AAEL005901 (Small ribosomal subunit protein eS1), Aedes aegypti

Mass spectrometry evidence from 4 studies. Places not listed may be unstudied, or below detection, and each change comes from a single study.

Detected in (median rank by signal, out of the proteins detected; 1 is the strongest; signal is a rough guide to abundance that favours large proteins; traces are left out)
midgut; no. 44 of 2900 (1 study)
Aag-2 cells; no. 120 of 1400 (1 study)
Aag-2 cells (Aedes aegypti with Chikungunya virus); no. 130 of 1300 (1 study)
testis (Aedes aegypti with Wolbachia pipientis); no. 180 of 2400 (1 study)
embryo (Aedes aegypti with Wolbachia pipientis); no. 130 of 1000 (1 study)
hemolymph; no. 750 of 1100 (1 study)